Sus scrofa PLAT (Tissue-type plasminogen activator)

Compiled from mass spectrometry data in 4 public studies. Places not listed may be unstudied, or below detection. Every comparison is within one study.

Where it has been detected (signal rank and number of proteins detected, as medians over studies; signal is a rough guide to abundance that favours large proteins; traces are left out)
anterior pituitary cells  #1400 of 6400 (1 study)
endometrium  #2200 of 5100 (1 study)

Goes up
360 days vs 60 days of age [backfat of Ningxiang barrow pigs]: 1.4-fold (n=3)
6 months vs 0 months old, large-body Lijiang pigs [longissimus dorsi muscle of large-body Lijiang pigs]: 2-fold (n=3)
6 months vs 0 months old, small-body Lijiang pigs [longissimus dorsi muscle of small-body Lijiang pigs]: 2.3-fold (n=3)